Serpinh1 – Serpin H1 in Mus musculus (entries 1 to 257 of 515)

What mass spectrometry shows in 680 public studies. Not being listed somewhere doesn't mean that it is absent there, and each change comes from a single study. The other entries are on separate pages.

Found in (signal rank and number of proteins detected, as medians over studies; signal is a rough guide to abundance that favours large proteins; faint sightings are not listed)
  lymph node fibroblastic reticular cells  no. 2 of 2800 (1 study)
  pericytes  no. 10 of 5000 (1 study)
  granulosa cells  no. 12 of 3200 (1 study)
  forepaw  no. 15 of 3500 (1 study)
  calvarial osteoblasts  no. 18 of 4800 (1 study)
  NCU10K cells  no. 16 of 3600 (1 study)
  lung fibroblasts  no. 24 of 7100 (1 study)
  fibroblasts  no. 28 of 6400 (2 studies)
  Y1 cells  no. 23 of 3400 (1 study)
  3T3-L1 adipocytes  no. 24 of 3000 (1 study)
  pancreatic epithelial cells  no. 33 of 5400 (1 study)
  B16-F10 cells  no. 39 of 7400 (1 study)
  cardiac outflow tract  no. 38 of 6200 (1 study)
  primary myoblasts  no. 36 of 5000 (2 studies, 24 to 49)
  cardiac endothelial cells  no. 24 of 2100 (1 study)
  embryonic fibroblasts  no. 37 of 4800 (26 studies, middle half 22 to 76)
  embryo head  no. 46 of 7400 (1 study)
  CLU177 cells  no. 41 of 4100 (1 study)
  tail tendon  no. 31 of 2300 (1 study)
  back skin  no. 40 of 3600 (1 study)
  E0771 cells  no. 55 of 6000 (1 study)
  tenocytes  no. 57 of 6200 (1 study)
  somites  no. 66 of 7500 (1 study)
  skin fibroblasts  no. 58 of 5400 (1 study)
  periodontal ligament  no. 18 of 500 (1 study)
  NIH-3T3 cells  no. 53 of 4300 (9 studies, middle half 44 to 100)
  anterior presomitic mesoderm  no. 72 of 7500 (1 study)
  spinal cord neural stem cells  no. 65 of 5400 (1 study)
  cortical astrocytes  no. 56 of 3900 (2 studies, 45 to 68)
  humerus  no. 15 of 240 (1 study)
  TtT/GF cells  no. 43 of 2000 (1 study)
  MEF cells  no. 75 of 5100 (1 study)
  hepatocellular carcinoma tumor  no. 35 of 1100 (1 study)
  posterior presomitic mesoderm  no. 95 of 7400 (1 study)
  ovary  no. 100 of 6900 (2 studies, 86 to 120)
  pulmonary artery smooth muscle cells  no. 60 of 2200 (1 study)
  head  no. 97 of 5800 (1 study)
  middle cerebral artery  no. 42 of 1100 (1 study)
  B16 cells  no. 96 of 5600 (1 study)
  bEnd.3 cells  no. 98 of 5300 (2 studies, 82 to 110)
  Pfa1 cells  no. 89 of 4100 (1 study)
  pancreatic ductal adenocarcinoma xenograft (Homo sapiens with Mus musculus)  no. 74 of 2800 (1 study)
  CT26 cells  no. 65 of 2100 (1 study)
  cochlea  no. 51 of 1300 (1 study)
  small mesenteric artery  no. 48 of 1100 (1 study)
  Pfa1 embryonic fibroblasts  no. 66 of 1900 (1 study)
  C2C12 cells  no. 110 of 4900 (3 studies, 41 to 150)
  back skin dermis  no. 69 of 1900 (1 study)
  epididymal white adipose tissue  no. 120 of 4800 (5 studies, 11 to 290)
  kidney medullary cells  no. 110 of 4200 (1 study)
  gonadal white adipocytes  no. 150 of 7600 (1 study)
  skin  no. 94 of 2600 (4 studies, 15 to 530)
  spinal cord stem cell cultures  no. 130 of 4900 (1 study)
  cancer-associated fibroblasts  no. 140 of 5500 (1 study)
  C2C12 myotubes  no. 120 of 3700 (4 studies, 39 to 190)
  abscess interface (Mus musculus with Staphylococcus aureus)  no. 94 of 2200 (1 study)
  neocortex  no. 150 of 5100 (1 study)
  sciatic nerve  no. 150 of 5500 (6 studies, 67 to 570)
  embryonic heart ventricle  no. 46 of 500 (1 study)
  EpH4 cells  no. 93 of 1800 (1 study)
  MC3T3 cells  no. 49 of 480 (1 study)
  lung tumor  no. 160 of 5000 (2 studies, 54 to 260)
  small cell lung cancer cells  no. 170 of 5700 (1 study)
  muscle satellite cells  no. 120 of 2700 (1 study)
  lung adenocarcinoma cells  no. 170 of 5500 (1 study)
  embryo  no. 180 of 5700 (1 study)
  neural progenitor cells  no. 120 of 2400 (3 studies, 37 to 1200)
  cortical projection neurons  no. 94 of 1400 (1 study)
  neural stem cells  no. 160 of 3600 (4 studies, 27 to 400)
  thoracic aorta  no. 180 of 4400 (2 studies, 170 to 180)
  cortical cultures  no. 140 of 2700 (2 studies, 79 to 200)
  lens  no. 150 of 3100 (2 studies, 130 to 180)
  lung endothelial cells  no. 83 of 900 (1 study)
  subcutaneous white adipose tissue  no. 220 of 6100 (3 studies, 110 to 230)
  liver endothelial cells  no. 180 of 4100 (1 study)
  LLC cells  no. 210 of 5500 (1 study)
  heart endothelial cells  no. 84 of 820 (1 study)
  kidney abscess (Mus musculus with Staphylococcus aureus)  no. 140 of 2100 (1 study)
  mesangial cells  no. 180 of 3500 (1 study)
  paw skin  no. 260 of 6900 (2 studies, 230 to 290)
  aorta  no. 170 of 2800 (6 studies, 120 to 280)
  lung neutrophils  no. 200 of 3800 (1 study)
  visceral adipose tissue  no. 270 of 6300 (2 studies, 82 to 450)
  glomerular endothelial cells  no. 210 of 4000 (1 study)
  retinal progenitor cells  no. 240 of 4700 (1 study)
  glomerulus  no. 230 of 4200 (5 studies, 160 to 1000)
  podocytes  no. 270 of 5500 (2 studies, 18 to 510)
  diaphragm  no. 280 of 6100 (1 study)
  superior mesenteric artery  no. 180 of 2400 (1 study)
  fetal liver HSPCs  no. 220 of 3800 (1 study)
  gonadal adipose tissue  no. 300 of 6400 (1 study)
  liver sinusoidal endothelial cells  no. 310 of 6500 (1 study)
  hippocampal neurons  no. 330 of 7300 (2 studies, 240 to 420)
  alveolar type 2 cells  no. 240 of 3700 (1 study)
  skeletal muscle endothelial cells  no. 110 of 810 (1 study)
  AML12 cells  no. 250 of 4100 (3 studies, 150 to 490)
  subcutaneous adipose tissue  no. 320 of 6200 (2 studies, 120 to 510)
  colon (Mus musculus with Citrobacter rodentium)  no. 280 of 4700 (1 study)
  aortic root  no. 200 of 2400 (1 study)
  brain endothelial cells  no. 220 of 3100 (7 studies, 98 to 720)
  ear dermis  no. 180 of 2000 (1 study)
  muscle stem cells  no. 310 of 5900 (2 studies, 230 to 400)
  aortic arch  no. 170 of 1700 (3 studies, 140 to 320)
  cerebral microvessels  no. 200 of 2300 (1 study)
  adipose tissue  no. 350 of 6500 (1 study)
  cecal submucosal edema  no. 200 of 2100 (1 study)
  dorsal root ganglion  no. 380 of 7900 (3 studies, 140 to 450)
  forebrain  no. 380 of 7600 (1 study)
  tendon  no. 210 of 2300 (3 studies, 51 to 520)
  iKras PDAC cells  no. 320 of 5100 (1 study)
  lung  no. 330 of 5000 (21 studies, middle half 200 to 400)
  cortical cultures (Mus musculus with Human alphaherpesvirus 1)  no. 300 of 4100 (1 study)
  ML-1 cells  no. 400 of 7000 (1 study)
  renal proximal tubule cells  no. 220 of 2000 (1 study)
  spermatogonia  no. 380 of 5900 (2 studies, 190 to 570)
  kidney (Mus musculus with Mouse kidney parvovirus)  no. 230 of 2100 (1 study)
  cultured microglia  no. 430 of 7000 (1 study)
  embryonic cerebral cortex  no. 410 of 6200 (2 studies, 260 to 560)
  stomach  no. 460 of 7700 (3 studies, 130 to 490)
  calvaria  no. 360 of 4600 (1 study)
  mIMCD-3 cells  no. 390 of 5100 (2 studies, 310 to 480)
  trachea  no. 210 of 1300 (1 study)
  left atrium  no. 430 of 5300 (2 studies, 330 to 530)
  C2C12 myoblasts  no. 250 of 1700 (1 study)
  right atrium  no. 460 of 5500 (2 studies, 340 to 580)
  gonadal white adipose tissue  no. 200 of 1000 (1 study)
  astrocytes  no. 550 of 6800 (2 studies, 100 to 990)
  large intestine  no. 570 of 7300 (1 study)
  cortico-hippocampal neurons  no. 410 of 3800 (1 study)
  glomeruli  no. 660 of 9700 (1 study)
  spleen  no. 560 of 7000 (10 studies, middle half 470 to 800)
  cecum  no. 440 of 4200 (1 study)
  right ventricle  no. 490 of 4800 (4 studies, 420 to 830)
  heart infarct border zone  no. 380 of 2900 (1 study)
  cardiomyocytes  no. 300 of 1800 (3 studies, 280 to 380)
  jejunum  no. 480 of 4500 (4 studies, 390 to 1300)
  brown adipose tissue  no. 440 of 3800 (12 studies, middle half 330 to 510)
  proximal colon  no. 550 of 5900 (1 study)
  distal colon  no. 560 of 6000 (1 study)
  cortical thymic epithelial cells  no. 400 of 2900 (1 study)
  colon  no. 430 of 3300 (12 studies, middle half 310 to 540)
  neuroblastoma tumor  no. 680 of 8200 (2 studies, 590 to 780)
  mixed forebrain culture  no. 440 of 3300 (1 study)
  heart  no. 450 of 3400 (38 studies, middle half 370 to 620)
  intestine  no. 680 of 7600 (3 studies, 680 to 1200)
  type II pneumocytes  no. 320 of 1600 (1 study)
  kidney cortex  no. 340 of 1800 (1 study)
  KP-1 cells  no. 510 of 3600 (1 study)
  left ventricle  no. 580 of 4700 (6 studies, 440 to 910)
  muscle-tendon junction  no. 530 of 3400 (1 study)
  carotid artery  no. 160 of 300 (1 study)
  KPK cells  no. 550 of 3700 (1 study)
  heart left ventricle  no. 470 of 2500 (8 studies, middle half 300 to 570)
  CGR8 cells  no. 720 of 6000 (1 study)
  intestinal smooth muscle  no. 290 of 960 (1 study)
  bone marrow neutrophils  no. 560 of 3400 (3 studies, 440 to 1300)
  circle of Willis  no. 600 of 4000 (1 study)
  peripheral nerve  no. 520 of 2900 (1 study)
  small intestine  no. 700 of 5200 (3 studies, 390 to 1300)
  MH22a cells  no. 820 of 6300 (1 study)
  tibialis anterior muscle  no. 460 of 2000 (3 studies, 360 to 850)
  muscle  no. 610 of 3500 (2 studies, 470 to 750)
  quadriceps muscle  no. 590 of 3100 (3 studies, 490 to 870)
  cortical GFP-negative cells  no. 670 of 3900 (2 studies, 630 to 700)
  lung tumor-derived cells  no. 460 of 1800 (1 study)
  cornea (Mus musculus with Homo sapiens)  no. 320 of 830 (1 study)
  femur  no. 690 of 3700 (2 studies, 84 to 1300)
  ileum  no. 460 of 1600 (3 studies, 370 to 540)
  blastocyst  no. 770 of 4300 (2 studies, 590 to 950)
  kidney  no. 840 of 5100 (26 studies, middle half 520 to 1200)
  triceps brachii muscle  no. 550 of 2000 (1 study)
  intestinal villus  no. 400 of 1000 (1 study)
  liver-recruited macrophages  no. 860 of 4600 (1 study)
  kidney glomerulus  no. 1200 of 8800 (1 study)
  cortical neurons  no. 950 of 5200 (8 studies, middle half 810 to 1100)
  Renca cells  no. 410 of 920 (1 study)
  skeletal muscle  no. 770 of 3300 (15 studies, middle half 560 to 1100)
  blood myeloid cells  no. 1000 of 6000 (1 study)
  forearm bone  no. 1100 of 6400 (1 study)
  bone marrow  no. 920 of 4400 (4 studies, 620 to 1200)
  skeletal muscle fibers  no. 560 of 1700 (2 studies, 500 to 620)
  gastric epithelial cells  no. 950 of 4400 (1 study)
  dorsal root ganglion macrophages  no. 630 of 1900 (1 study)
  embryonic stem cells  no. 1000 of 5000 (25 studies, middle half 440 to 1600)
  pelvis  no. 1100 of 6100 (1 study)
  pancreas  no. 1200 of 7000 (3 studies, 510 to 1700)
  suprachiasmatic nucleus  no. 570 of 1500 (1 study)
  cortical neurons (Mus musculus with West Nile virus)  no. 1000 of 4800 (1 study)
  mammary xenograft tumor (Homo sapiens with Mus musculus)  no. 1300 of 8100 (1 study)
  gastrocnemius muscle  no. 830 of 3100 (6 studies, 420 to 1700)
  pancreatic islets  no. 1200 of 5900 (5 studies, 640 to 1900)
  sperm  no. 1000 of 4600 (2 studies, 540 to 1500)
  soleus muscle  no. 900 of 3500 (8 studies, middle half 550 to 960)
  cornea  no. 490 of 1000 (2 studies, 320 to 660)
  gastruloids  no. 1100 of 5000 (1 study)
  prostate  no. 910 of 3100 (2 studies, 700 to 1100)
  thymus  no. 1500 of 7900 (2 studies)
  ileum (Mus musculus with Schistosoma mansoni)  no. 580 of 1100 (1 study)
  extensor digitorum longus muscle  no. 1000 of 3400 (2 studies, 840 to 1200)
  bone marrow-derived macrophages  no. 1500 of 6400 (4 studies, 770 to 2500)
  sublingual gland  no. 1200 of 3900 (1 study)
  neural retina  no. 1500 of 6200 (2 studies, 1100 to 1800)
  cerebellum  no. 1500 of 6000 (7 studies, 460 to 3100)
  rectus femoris muscle  no. 1000 of 2700 (1 study)
  flexor digitorum brevis muscle  no. 830 of 1700 (1 study)
  intestinal crypt (Paneth cell-enriched)  no. 660 of 1000 (1 study)
  submandibular gland  no. 1300 of 3900 (1 study)
  hippocampal slice culture  no. 920 of 1800 (1 study)
  lacrimal gland  no. 880 of 1500 (1 study)
  testis  no. 1700 of 5500 (8 studies, middle half 1200 to 2200)
  mini-oocytes  no. 1800 of 6000 (1 study)
  nucleus pulposus  no. 1600 of 4300 (1 study)
  prefrontal cortex  no. 2000 of 6300 (2 studies, 1800 to 2100)
  primary neurons  no. 1800 of 5000 (2 studies, 290 to 3300)
  spinal cord  no. 1500 of 3400 (4 studies, 680 to 2000)
  bone marrow inflammatory monocytes  no. 2100 of 6700 (1 study)
  oocytes  no. 1200 of 2000 (3 studies, 650 to 1700)
  full-grown oocytes  no. 1600 of 3800 (2 studies)
  kidney tubules  no. 2100 of 6100 (2 studies, 2000 to 2200)
  liver  no. 1900 of 5100 (77 studies, middle half 1200 to 2400)
  reprogrammed hepatocytes  no. 1700 of 3800 (1 study)
  intestinal crypts  no. 1700 of 3800 (2 studies, 1200 to 2200)
  olfactory bulb  no. 1700 of 3600 (3 studies, 1300 to 2300)
  synovial fluid  no. 1200 of 2000 (1 study)
  dentate gyrus  no. 2000 of 4700 (1 study)
  cerebral cortex  no. 2400 of 6600 (9 studies, middle half 2100 to 3600)
  brainstem  no. 2200 of 5000 (2 studies, 750 to 3700)
  frontal cortex  no. 2300 of 5400 (2 studies)
  retina  no. 2200 of 4600 (8 studies, middle half 1900 to 2500)
  lens fiber cells  no. 1500 of 2300 (1 study)
  brain  no. 2500 of 5800 (29 studies, middle half 1600 to 3400)
  BV-2 cells  no. 2900 of 8100 (1 study)
  lineage-negative bone marrow cells  no. 2100 of 4000 (1 study)
  hypothalamus  no. 2800 of 6700 (4 studies, 1500 to 3500)
  microglia  no. 2700 of 6000 (4 studies, 790 to 3900)
  LM3 cells  no. 2600 of 5800 (1 study)
  cerebrospinal fluid  no. 1900 of 2800 (1 study)
  colon epithelial cells  no. 2900 of 6800 (3 studies, 2900 to 3700)
  hippocampus  no. 2700 of 5500 (21 studies, middle half 2000 to 3100)
  splenic red pulp macrophages  no. 2900 of 6400 (1 study)
  B cells  no. 2200 of 3400 (1 study)
  pluripotent stem cells  no. 3100 of 7000 (1 study)
  corpus callosum  no. 2700 of 5100 (2 studies, 2600 to 2800)
  osteoclasts  no. 2300 of 3400 (1 study)
  colon epithelium (Mus musculus with Citrobacter rodentium)  no. 3500 of 6300 (1 study)
  spermatocytes  no. 3700 of 7000 (1 study)
  thalamus  no. 4300 of 8800 (1 study)
  striatum  no. 4200 of 7800 (3 studies, 1800 to 4700)
  round spermatids  no. 3500 of 5200 (1 study)
  cortex  no. 4000 of 6700 (1 study)
  intestinal epithelial cells  no. 4300 of 7300 (1 study)
  blood progenitor cells  no. 4800 of 8300 (1 study)

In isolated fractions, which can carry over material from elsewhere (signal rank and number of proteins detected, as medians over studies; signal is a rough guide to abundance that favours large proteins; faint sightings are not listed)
  Engelbreth-Holm-Swarm sarcoma, extracellular matrix  no. 5 of 1600 (1 study)
  Matrigel, extracellular matrix  no. 6 of 460 (1 study)
  brain endothelial cells, extracellular vesicles  no. 36 of 4900 (1 study)
  embryonic fibroblasts, membranes  no. 41 of 3700 (1 study)
  primary myoblasts, cytoplasm  no. 46 of 3800 (1 study)